**Amyloid plaques compared with adjacent tissue in the APPPS1-21 mouse brain**

APPPS1-21 mice express mutant human APP and presenilin-1 and accumulate amyloid-beta plaques in the brain. Thioflavin-T stained plaques and nearby plaque-free regions were cut from the same brain sections by laser capture microdissection and compared by label-free mass spectrometry. Comparing within the same animals isolates what the plaque adds beyond the diseased surroundings.

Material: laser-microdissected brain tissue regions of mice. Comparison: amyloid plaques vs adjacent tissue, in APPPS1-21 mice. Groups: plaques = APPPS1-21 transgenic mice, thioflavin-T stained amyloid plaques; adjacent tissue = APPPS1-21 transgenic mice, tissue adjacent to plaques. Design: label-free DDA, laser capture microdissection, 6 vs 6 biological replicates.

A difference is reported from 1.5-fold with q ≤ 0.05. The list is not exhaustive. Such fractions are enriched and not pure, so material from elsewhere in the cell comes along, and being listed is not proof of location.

Of 630 proteins tested, 18 were higher and 3 lower in “plaques” than in “adjacent tissue”.

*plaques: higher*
gene,factor,replicates agreeing
Apoe,22x,6/6
Iigp1,9.3x,6/6
Vtn,9.2x,6/6
Nrxn1,8.6x,6/6
Clu,7.2x,6/6
Gpc1,7.1x,6/6
Arfgef3,5.1x,6/6
Lamtor1,3.8x,5/5
Psap,3.8x,6/6
Clstn1,3.4x,6/6
Atp9a,3.3x,6/6
Ezr/Msn/Rdx,2.7x,6/6
Itm2c,2.5x,6/6
Uba52/Rps27a/Ubb/…,2.1x,6/6
Rab2a,2x,6/6
Rab7a,1.8x,6/6
Rab14,1.8x,6/6
Ckb,1.7x,6/6

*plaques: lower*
symbol,factor,replicates agreeing
Mpp2,2.3x,4/4
Slc12a5,1.9x,6/6
Matr3,1.8x,6/6

Apolipoprotein E shows the largest rise, and vitronectin, clusterin and glypican-1 also rise strongly; all are extracellular or cell-surface proteins known to bind or co-deposit with amyloid-beta. Lysosomal and endosomal proteins (prosaposin, LAMTOR1, Rab7a, Rab2a, Rab14) and ubiquitin also increase, in line with dystrophic neurites and glial phagocytosis around plaques. The adjacent tissue already shows reactive gliosis, so astrocyte proteins such as GFAP differ less here than against non-transgenic brain.